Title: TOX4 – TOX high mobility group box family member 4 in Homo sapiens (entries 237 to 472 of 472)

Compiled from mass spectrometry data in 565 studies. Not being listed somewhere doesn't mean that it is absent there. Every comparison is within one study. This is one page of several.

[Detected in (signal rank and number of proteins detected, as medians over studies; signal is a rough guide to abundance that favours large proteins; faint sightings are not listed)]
SCaBER cells; no. 3200 of 5400 (1 study)
leukemic stem/progenitor cells; no. 3900 of 7800 (1 study)
LX-2 cells; no. 3800 of 7300 (2 studies, 3400 to 4100)
iPSC-derived midbrain progenitor cells; no. 3600 of 6700 (1 study)
AC16 cells (Homo sapiens with Severe acute respiratory syndrome coronavirus 2); no. 2900 of 4400 (1 study)
SW620 cells; no. 3800 of 7200 (2 studies, 3100 to 4400)
A549-hACE2 cells; no. 3600 of 6700 (1 study)
RS4;11 cells; no. 3400 of 5800 (1 study)
mobilized peripheral blood CD34+ cells; no. 4100 of 8300 (1 study)
LS180 cells; no. 4700 of 11000 (1 study)
lung adenocarcinoma cells; no. 3800 of 7100 (2 studies, 1600 to 6000)
SaOS-2 cells; no. 3700 of 7000 (1 study)
COR-L24 cells; no. 4100 of 8500 (1 study)
peripheral blood mononuclear cells; no. 3600 of 6300 (2 studies, 3000 to 4100)
cultured cancer cells; no. 4100 of 8300 (1 study)
acute myeloid leukemia cells; no. 2900 of 4300 (1 study)
retinal pigment epithelium; no. 3800 of 7100 (1 study)
A549 cells (Homo sapiens with Influenza A virus); no. 4200 of 8800 (2 studies, 3500 to 5000)
pluripotent stem cells; no. 3400 of 5600 (1 study)
HEL cells; no. 3300 of 5500 (1 study)
lung endothelial cells; no. 4200 of 8500 (1 study)
T2 cells; no. 3100 of 4700 (1 study)
midbrain organoids; no. 3600 of 6300 (1 study)
breast; no. 3500 of 5900 (1 study)
U1 cells (Homo sapiens with Human immunodeficiency virus 1); no. 3600 of 6400 (1 study)
A549-hACE2 cells (Homo sapiens with Severe acute respiratory syndrome coronavirus 2); no. 3700 of 6700 (1 study)
AML blasts; no. 3200 of 5000 (1 study)
CD34+ hematopoietic stem/progenitor cells; no. 3800 of 7000 (1 study)
kidney endothelial cells; no. 4200 of 8500 (1 study)
MEG-01 cells; no. 3900 of 7300 (2 studies, 3700 to 4000)
SK-MEL-2 cells; no. 3700 of 6600 (1 study)
prostate cancer organoids; no. 3800 of 7100 (1 study)
OCI-AML5 cells; no. 3500 of 5900 (1 study)
HUVEC-CS cells; no. 3500 of 5900 (1 study)
SIG-M5 cells; no. 3500 of 5800 (1 study)
SNU-387 cells; no. 3600 of 6300 (2 studies, 3100 to 4200)
Huh7 cells (Homo sapiens with SARS coronavirus); no. 3700 of 6500 (1 study)
peripheral blood AML blasts; no. 3400 of 5500 (1 study)
cortical organoids; no. 3400 of 5400 (2 studies, 3100 to 3700)
SET-2 cells; no. 3600 of 5900 (1 study)
liver endothelial cells; no. 4300 of 8400 (1 study)
UT-7 cells; no. 3600 of 5900 (1 study)
SW1463 cells; no. 4300 of 8600 (1 study)
medulloblastoma; no. 4100 of 7700 (2 studies, 3900 to 4200)
CD8+ CAR-T cells; no. 3700 of 6400 (1 study)
EOL-1 cells; no. 3600 of 5900 (1 study)
ovarian tumor; no. 4200 of 8100 (2 studies, 4100 to 4300)
tumor pericytes; no. 3500 of 5600 (1 study)
dermal fibroblasts; no. 3700 of 6200 (4 studies, 1800 to 4700)
cardiac endothelial cells; no. 4300 of 8400 (1 study)
medulloblastoma tumor; no. 4300 of 8300 (1 study)
PLB-985 cells; no. 3600 of 5900 (1 study)
pericytes; no. 3800 of 6500 (1 study)
iPSC-derived neurons; no. 3900 of 6900 (5 studies, 2300 to 5400)
OECM-1 cells; no. 3900 of 6700 (1 study)
HaCaT cells; no. 4300 of 8400 (3 studies, 1700 to 4400)
HUVEC; no. 4100 of 7500 (4 studies, 3800 to 4600)
SK-N-BE(2)-C cells; no. 3300 of 4700 (1 study)
GP2d cells; no. 3800 of 6200 (1 study)
fibroblasts; no. 4100 of 7300 (3 studies, 3600 to 4300)
Mono-Mac-6 cells; no. 3700 of 6000 (1 study)
hESC-derived organoids; no. 4000 of 7200 (1 study)
kidney cortex; no. 3800 of 6200 (1 study)
SK-MEL-28 cells; no. 5000 of 11000 (1 study)
differentiated neural progenitor cells; no. 3700 of 5900 (1 study)
ME-1 cells; no. 3700 of 5800 (1 study)
pancreatic neuroendocrine neoplasm; no. 4000 of 7000 (1 study)
LM3 cells; no. 3500 of 5300 (1 study)
PL-21 cells; no. 3700 of 5700 (1 study)
metastatic pancreatic ductal adenocarcinoma tumor; no. 4100 of 7000 (1 study)
VCaP cells; no. 3900 of 6300 (2 studies, 3200 to 4500)
mesenchymal stem cells; no. 4100 of 6900 (2 studies, 3500 to 4600)
blood outgrowth endothelial cells; no. 4500 of 8300 (1 study)
NB4 cells; no. 3800 of 6000 (1 study)
TT cells; no. 4500 of 8100 (1 study)
LS1034 cells; no. 4400 of 7900 (1 study)
astrocytes (Homo sapiens with Human immunodeficiency virus 1 with Severe acute respiratory syndrome coronavirus 2); no. 3700 of 5600 (1 study)
endothelial colony forming cells; no. 4600 of 8300 (1 study)
ML-2 cells; no. 3800 of 5800 (1 study)
iPSC-derived microglia; no. 4100 of 6700 (2 studies, 3900 to 4300)
K029A cells; no. 4100 of 6600 (1 study)
1BR3-hTERT cells; no. 4300 of 7400 (1 study)
fibroblasts (Homo sapiens with Murine respirovirus); no. 4300 of 7300 (1 study)
iPSC-derived macrophages; no. 4300 of 7200 (2 studies, 3200 to 5400)
A-498 cells; no. 4300 of 7400 (1 study)
HCCLM3 cells; no. 3900 of 5800 (1 study)
MDA-MB-468 cells; no. 4100 of 6700 (3 studies, 2700 to 4300)
MM6 cells; no. 3900 of 5900 (1 study)
GAMG cells; no. 4200 of 7000 (2 studies, 4000 to 4400)
Merkel cell carcinoma xenograft tumor (Homo sapiens with Mus musculus); no. 5300 of 11000 (1 study)
1321N1 cells; no. 5300 of 11000 (1 study)
jejunal enterocytes; no. 4000 of 6200 (1 study)
SK-MEL-147 cells; no. 4600 of 8000 (1 study)
brain microvascular endothelial cells; no. 4200 of 6500 (2 studies, 3600 to 4700)
colon goblet cells; no. 4200 of 6800 (1 study)
RCC4 cells; no. 4100 of 6300 (1 study)
astrocytes (Homo sapiens with Severe acute respiratory syndrome coronavirus 2); no. 3900 of 5600 (1 study)
jejunal mucosa; no. 4200 of 6400 (1 study)
BLM cells; no. 4600 of 7700 (1 study)
lentoid bodies; no. 4900 of 8700 (1 study)
liver sinusoidal endothelial cells; no. 4400 of 6800 (1 study)
glioblastoma cells; no. 4500 of 7200 (1 study)
renal proximal tubular epithelial cells (Homo sapiens with BK polyomavirus); no. 4600 of 7500 (1 study)
colorectal tumor; no. 5400 of 10000 (1 study)
intestinal organoid monolayers (Homo sapiens with microbial community); no. 4300 of 6300 (1 study)
NCI-H1975 cells; no. 4800 of 7900 (1 study)
brain; no. 4300 of 6300 (1 study)
colorectal cancer organoids; no. 4300 of 6200 (1 study)
renal proximal tubular epithelial cells; no. 4700 of 7500 (1 study)
choroid plexus organoids; no. 4300 of 6300 (1 study)
lung; no. 5400 of 9800 (2 studies, 4600 to 6200)
skin organoid epidermis; no. 4600 of 7100 (1 study)
microglia; no. 4700 of 7200 (1 study)
cholangiocytes; no. 4800 of 7500 (1 study)
BT-549 cells; no. 4800 of 7500 (1 study)
kidney tubular epithelial cells; no. 5400 of 9200 (1 study)
urothelial cells; no. 4900 of 7500 (1 study)
urothelial cells (Homo sapiens with BK polyomavirus); no. 4900 of 7500 (1 study)
MFM223 and MDA-MB-231 cells; no. 4800 of 6900 (1 study)
pancreatic tumor; no. 5400 of 8200 (2 studies, 5300 to 5500)

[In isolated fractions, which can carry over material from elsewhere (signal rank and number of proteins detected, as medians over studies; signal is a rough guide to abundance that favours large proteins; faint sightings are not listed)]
BEAS-2B cells, nucleus; no. 570 of 3600 (1 study)
HEK293F cells, nucleus; no. 860 of 5100 (1 study)
HEK293 cells, chromatin; no. 920 of 4500 (1 study)
SU-DHL-5 cells, chromatin; no. 860 of 3400 (1 study)
RPE1 cells, chromatin; no. 1000 of 4600 (1 study)
HEK293 cells, nucleoplasm; no. 1100 of 4000 (1 study)
fibroblasts, nucleus (Homo sapiens with Murine respirovirus); no. 1600 of 6600 (1 study)
fibroblasts, nucleus; no. 1600 of 6600 (1 study)

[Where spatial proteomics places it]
nucleus; U2OS cells, NCI-H1568 cells, NCI-H1975 cells, NCI-H2009 cells, NCI-H727 cells, Flp-In 293 cells, HEK293 cells, SGBS preadipocytes, iNeurons, CFBE41o- cells
nucleosol; HCC827 cells, MCF7 cells, NCI-H322 cells

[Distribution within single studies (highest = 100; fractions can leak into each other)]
bone cancer cell lines 100, prostate cancer cell lines 86, haematopoietic and lymphoid cancer cell lines 78, endometrium cancer cell lines 76, down to thyroid cancer cells 29
OCI-AML2 cells 100, KG-1a cells 97, SD-1 cells 95, KG-1 cells 93, down to HL-60 cells 39
KYSE-270 cells 100, SU.86.86 cells 99, COR-L24 cells 66, TT cells 47
HuH-1 cells 100, HLF cells 88, HLE cells 75, PH5CH hepatocytes 73, down to HuH-6 cells 35
MIA PaCa-2 cells 100, Panc 10.05 cells 87, AsPC-1 cells 75, SW1990 cells 68, down to PANC-1 cells 36
HuH-1 cells 100, PH5CM-LTb1 cells 95, PH5CH-LTm cells 89, HLF cells 88, down to Huh-6 cells 34
fractions of neural stem cells: nucleus 100, whole 39, cytosol 30

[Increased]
human acute myeloid leukaemia cells; TGS1 knockdown vs control shRNA: 1.5x (n=3)
primary B cells isolated from human peripheral blood and cultured; EBV infection (4 days) vs uninfected: 1.4x (n=3)
primary B cells isolated from human peripheral blood and cultured; EBV infection (7 days) vs uninfected: 1.4x (n=3)
primary B cells isolated from human peripheral blood and cultured; EBV infection (14 days) vs uninfected: 1.4x (n=3)
surgically resected breast tissue from patients with triple-negative breast cancer; triple-negative breast tumor vs matched adjacent non-tumor tissue: 1.9x (n=9)
brain microvessels isolated from post-mortem human cortex; development group (neonates and infants) vs children and adults: 3.4x (n=10)
human HFF-1 foreskin fibroblasts; HCMV infection (72 h) vs mock, in ZAP knockout cells: 2.1x (n=4)
human HFFF-TERT fibroblasts; MG132 (from 2 h after infection) vs no MG132, in vaccinia virus infection at 12 h: 1.5x (n=3)
human induced pluripotent stem cells 201B7 vs human dermal fibroblasts HDF1388 in culture; iPSC 201B7 vs parental dermal fibroblasts: 1.8x (n=3)
human Ff-I01 iPSCs differentiated into hepatocyte-like cells in 2D culture; day 4 of differentiation vs day 0 iPSCs: 1.4x (n=2)
human Ff-I01 iPSCs differentiated into hepatocyte-like cells in 2D culture; day 7 of differentiation vs day 0 iPSCs: 1.9x (n=3)
human Ff-I01 iPSCs differentiated into hepatocyte-like cells in 2D culture; day 9 of differentiation vs day 0 iPSCs: 1.4x (n=3)
liver tissue from patients with hepatocellular carcinoma; hepatocellular carcinoma tumor vs adjacent non-tumor tissue: 1.8x (n=124)
primary proximal tubular epithelial cells cultured from human kidney; hypoxia (1% O2, 24 h) vs normoxia (20% O2, 24 h): 1.3x (n=3)
human SH-SY5Y neuroblastoma cells; differentiated vs undifferentiated, wild type: 1.6x (n=3)

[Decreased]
human ASC/TERT1 adipose-derived mesenchymal stem cells carrying an empty vector; osteogenic induction for 14 days vs growth medium (day 0), mock control cells: 1.7x (n=3)
human C3A hepatocellular carcinoma cells; 3D culture vs 2D culture: 1.7x (n=3)
differentiated epithelial cells of human colon organoids grown in vitro vs stem cells of human colon organoids grown in vitro; differentiated cells vs stem cells: 1.6x (n=3)
human EW-7 Ewing sarcoma cells with doxycycline-inducible EWSR1-FLI1 shRNA; doxycycline-induced EWSR1-FLI1 knockdown vs untreated: 1.5x (n=3)
human hiPSC-derived Ngn2-induced neurons vs human hiPSCs; Ngn2-induced neurons (18 days) vs hiPSCs: 1.6x (n=2)
human iPSC-derived NGN2-induced glial-free excitatory neurons (igNeurons) differentiated from iPSCs; day 40 neurons vs undifferentiated iPSCs: quantified only in iPSC day 0 (n=3)
human iPSC-derived cells carrying doxycycline-inducible NGN2, cultured feeder-free; day 7 of neuronal induction vs undifferentiated iPSCs: 1.6x (n=3)
human iPSC-derived cells carrying doxycycline-inducible NGN2, cultured feeder-free; day 14 of neuronal induction vs undifferentiated iPSCs: 2x (n=3)
human induced pluripotent stem cells differentiated into keratinocytes in culture; day 17 of differentiation vs day 0: 1.5x (n=5)
human KOLF2.1J iPSCs differentiated into neurons in culture; day 10 of neuronal differentiation vs undifferentiated iPSCs: 1.8x (n=5)
human KOLF2.1J iPSCs differentiated into neurons in culture; day 14 of neuronal differentiation vs undifferentiated iPSCs: 2x (n=5)
human KOLF2.1J iPSCs differentiated into neurons in culture; day 21 of neuronal differentiation vs undifferentiated iPSCs: 2.2x (n=5)
human KOLF2.1J iPSCs differentiated into neurons in culture; day 28 of neuronal differentiation vs undifferentiated iPSCs: 1.9x (n=5)
human MDA-MB-231 breast cancer cells; palbociclib (7 days) vs DMSO, in serum-containing medium: 1.6x (n=2)
human MDA-MB-231 breast cancer cells; palbociclib (7 days) vs DMSO, serum-free medium for the last 24 h: 1.5x (n=3)
human OV231 ovarian cancer cells; wheldone (1 µM, 24 h) vs DMSO: 1.7x (n=3)
human PaTu-8902 pancreatic cancer cells; 5 uM brequinar (24 h) vs DMSO: 1.7x (n=3)
human PaTu-8902 pancreatic cancer cells; 500 nM brequinar (7 days) vs DMSO: 1.5x (n=3)
human PaTu-8902 pancreatic cancer cells; 5 uM brequinar (7 days) vs DMSO: 2x (n=3)
human PaTu-8988T pancreatic cancer cells; 5 uM brequinar (24 h) vs DMSO: 1.8x (n=3)
human ReNcell neural stem cells differentiated into neurons; day 8 vs day 0 of neuronal induction, 2D culture: 1.5x (n=2)
human ReNcell neural stem cells differentiated into neurons; day 18 vs day 0 of neuronal induction, 2D culture: 2x (n=2)
human ReNcell neural stem cells differentiated into neurons; day 3 vs day 0 of neuronal induction, 3D culture: 1.4x (n=2)
human ReNcell neural stem cells differentiated into neurons; day 8 vs day 0 of neuronal induction, 3D culture: 1.7x (n=2)
human ReNcell neural stem cells differentiated into neurons; day 18 vs day 0 of neuronal induction, 3D culture: 2.4x (n=2)
human SH-SY5Y neuroblastoma cells; differentiation for 10 days vs undifferentiated, wild type: 1.6x (n=3)
human SW1222 colorectal cancer cells; acidic pH 6.4 vs pH 7.4, both in hypoxia: 1.5x (n=3)
human THP-1 cells; Semliki Forest virus infection vs mock: 1.8x (n=4)
human WI-38 fibroblast cells; aging vs control: 2x

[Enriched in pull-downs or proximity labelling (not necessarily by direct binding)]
RIME pull-downs from human 42D enzalutamide-resistant prostate cancer cells; ARNTL pull-down vs IgG, enzalutamide-resistant 42D cells: quantified only in ARNTL 42D (n=4)
streptavidin pull-downs of biotinylated proteins from human AD-293 cells transiently expressing BirA* fusions, grown with biotin; BirA*-TLK2 pull-down vs BirA* alone: 2.1x (n=9)
BioID proximity-labeling pull-downs from human Flp-In T-REx 293 cells; BirA-ADAR1 p110 EAA mutant vs BirA-GFP, untreated: 5.3x (n=3)
BioID proximity-labeling pull-downs from human Flp-In T-REx 293 cells; BirA-ADAR1 p110 EAA mutant vs BirA-GFP, both interferon alpha 2a treated: 4.7x (n=3)
BioID proximity-labeling pull-downs from human Flp-In T-REx 293 cells; BirA-ADAR1 p110 EAA mutant vs BirA-GFP, both poly(I:C) treated: 4.4x (n=3)
lncRNA RAP-MS pull-downs from human foreskin fibroblasts lytically infected with HCMV Toledo; RNA4.9 sense probe vs antisense probe: quantified only in RNA4.9 sense (n=2)
streptavidin pull-downs of biotinylated proteins from human HAP1 cells; TurboID-PARP7 pull-down vs parental cells without TurboID: quantified only in TurboID-PARP7 (n=3)
streptavidin pull-downs from human HCT116 cells; base-edited endogenous p53-BirA* fusion vs uncut T2A-BirA* cells (no guide RNA): 3.7x (n=3)
APEX proximity-labelling streptavidin pull-downs from human HEK293 cells expressing mu-opioid receptor; EYA4-APEX vs cytosolic APEX: 5.1x (n=3)
streptavidin pull-downs from human HEK293 cells; BirA*Flag-tLT330 pull-down vs BirA*Flag alone: 2.5x (n=3)
streptavidin pull-downs from human HEK293 cells; tLT330-BirA*Flag pull-down vs BirA*Flag alone: 4.7x (n=3)
streptavidin pull-downs of biotinylated proteins from human HEK293 Flp-In T-REx cells carrying doxycycline-inducible GNL3-BirA-FLAG; GNL3-BirA BioID (doxycycline + biotin) vs biotin only: 13x (n=4)
pull-downs with recombinant AMP-Rlig1 from lysates of human HEK293 Rlig1-knockout cells vs pull-downs with beads alone from lysates of human HEK293 Rlig1-knockout cells; AMP-Rlig1 pull-down vs bead control, unstressed cells: 6.2x (n=3)
streptavidin pull-downs from human HEK 293-FT cells; BirA-PABPN1 pull-down vs mock, both with non-targeting siRNA: quantified only in PABPN1 siNT (n=2)
streptavidin pull-downs from human HEK293T cells transiently expressing BirA* fusion proteins; HDAC1-BirA* pull-down vs BirA*-NLS: 2.5x (n=3)
streptavidin pull-downs from human HEK293T cells transiently expressing BirA* fusion proteins; BirA*-CoREST1 pull-down vs BirA*-NLS: 2.3x (n=3)
streptavidin pull-downs from human HEK293T cells transiently expressing BirA* fusion proteins; BirA*-PHF21A pull-down vs BirA*-NLS: 2.7x (n=3)
NeutrAvidin pull-downs of biotinylated proteins from human HEK293T cells overexpressing PARP-7 fusion proteins; Myc-BirA*-PARP-7 proximity labeling vs GFP-PARP-7 control: quantified only in BirA*-PARP-7 (n=2)
anti-GFP pull-downs from human HEK293T cells transiently expressing GFP-fusion proteins; GFP-TRIB3 pull-down vs GFP alone: quantified only in TRIB3 WT (n=3)
streptavidin pull-downs from human 293T cells expressing TurboID; TurboID-FOXN4 pull-down vs TurboID alone: 6.1x (n=3)
anti-FLAG pull-downs from human HEK293T cells transiently transfected with 3xFLAG constructs; 3xFLAG-DIDO3 ΔN pull-down vs empty vector: 10x (n=3)
streptavidin pull-downs of biotinylated proteins from human HEK293T cells expressing miniTurbo fusions; ZNF746 miniTurbo pull-down (DMSO) vs NLS-miniTurbo control: quantified only in ZNF746 DMSO (n=3)
centrosome-bait immunoprecipitates from iPSC-derived human neural stem cells (day 15); CEP63 pull-down vs no-antibody control, DMSO-treated: quantified only in CEP63 DMSO (n=4)
anti-Flag BAR pull-downs from human MCF7-Tet-Off cells with inducible ERα-Flag; ERα-Flag BAR without doxycycline vs with doxycycline (ERα-Flag silenced): 3.4x (n=3)
streptavidin pull-downs of biotinylated proteins from human MRC-5/hTERT lung fibroblasts expressing TurboID fusions; IFNAR2-TurboID vs Lyn11-GFP-TurboID, both with IFN-α2 for 60 min: quantified only in IFNAR2 60 min (n=3)
streptavidin pull-downs of biotinylated proteins from human MRC-5/hTERT lung fibroblasts expressing TurboID fusions; IRF9-TurboID vs TurboID-GFP, both with IFN-α2 for 120 min: 5.3x (n=3)
streptavidin pull-downs of newly synthesized extracellular matrix proteins from human NCI-H358 lung carcinoma cells grown in decellularized rat lung scaffolds; Ac4GalNAz-labelled pull-down vs vehicle (DMSO) pull-down: quantified only in scaffold Ac4GalNAz (n=3)
streptavidin pull-downs of newly synthesized extracellular matrix proteins from human NCI-H358 lung carcinoma cell tumoroids; Ac4GalNAz-labelled pull-down vs vehicle (DMSO) pull-down: quantified only in tumoroid Ac4GalNAz (n=4)
streptavidin pull-downs from human U2OS cell lines stably expressing TurboID constructs; TurboID-PML 3MAS mutant vs TurboID alone: 2.3x (n=3)
streptavidin pull-downs from human U2OS cells expressing myc-BirA* constructs; myc-BirA*-TLE1 proximity labelling vs myc-BirA* alone: 2.3x (n=2)
streptavidin pull-downs from human U2OS cells expressing myc-BirA* constructs; myc-BirA*-TLE3 proximity labelling vs myc-BirA* alone: 2.9x (n=2)
anti-telomere-factor ChIP pull-downs of crosslinked chromatin from human U2OS cells; TRF2 ChIP vs IgG ChIP: quantified only in TRF2 ChIP (n=4)
anti-TRF2 ChIP from crosslinked human U2OS cells vs anti-IgG ChIP from crosslinked human U2OS cells; TRF2 ChIP vs IgG ChIP: quantified only in TRF2 ChIP (n=4)
streptavidin pull-downs from human U2OS Flp-In T-REx cells expressing TurboID fusions, induced with tetracycline for 24 h; TurboID-Δ133p53β pull-down vs TurboID alone: 2.6x (n=3)

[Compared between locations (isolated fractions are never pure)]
Homo sapiens CD4+ T cells; nucleus vs cytosol, resting cells: 8.3x higher (n=3)
Homo sapiens cultured cells; nucleus vs cytoplasm in mock-infected cells: 50x higher (n=4)
Homo sapiens foreskin fibroblasts; nuclear vs cytoplasmic fraction, mock-infected: 10x higher (n=3)
Homo sapiens HEK293F cells; nuclear fraction vs cytoplasmic fraction: 19x higher (n=4)
Homo sapiens; HepG2 cells vs PH5CH hepatocytes: 1.5x lower (n=3)
Homo sapiens iPSC-derived cortical neurons; neurites vs somata, wild-type ZNF804A: 3.8x lower (n=5)
human neural stem cells; nucleus vs whole cell input: 2.4x higher (n=4)
human neural stem cells; nucleus vs cytosol: 3.3x higher (n=4)
Homo sapiens; PC3 vs 22RV1 cells, both vehicle controls in full medium: 2x lower (n=2)
Homo sapiens; SCC-25 cells vs HSC-6 cells: 1.7x lower (n=3)

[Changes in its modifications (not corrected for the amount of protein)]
K207 acetylation (O94842): human HAP1 cells; MS-275 (3 µM, 24 h) vs untreated: 1.5x higher (n=3)
S178 phosphorylation (O94842): human Jurkat T cells; activation for 6 h vs unstimulated: 2.1x higher (n=3)
S178 phosphorylation (O94842): human OVCAR-8 ovarian cancer cells; brigatinib (2.5 µM, 24 h) vs untreated: 1.9x lower (n=3)
S178 phosphorylation (O94842): human SW-480 colorectal adenocarcinoma cells; LB-100 (4 µM, 12 h) vs untreated: 2.6x lower (n=4)
S181 phosphorylation (O94842): human OVCAR5 ovarian cancer cells; cisplatin for 24 h vs untreated, V5-CT45 cells: quantified only in CT45 cisplatin 24h (n=4)
S182 phosphorylation (O94842): human OVCAR5 ovarian cancer cells; cisplatin for 24 h vs untreated, V5 control cells: 2.9x higher (n=4)
S182 phosphorylation (O94842): human OVCAR5 ovarian cancer cells; cisplatin for 24 h vs untreated, V5-CT45 cells: 3.4x higher (n=4)
S182 phosphorylation (O94842): human OVCAR-8 ovarian cancer cells; brigatinib (2.5 µM, 24 h) vs untreated: 1.8x lower (n=3)
T176 phosphorylation (O94842): human OVCAR5 ovarian cancer cells; cisplatin for 24 h vs untreated, V5 control cells: 3x higher (n=4)
T176 phosphorylation (O94842): human OVCAR5 ovarian cancer cells; cisplatin for 24 h vs untreated, V5-CT45 cells: 3.1x higher (n=4)
T180 phosphorylation (O94842): human SW837 colorectal cancer cells; MRTX1257 (72 h) vs DMSO: 1.3x higher (n=4)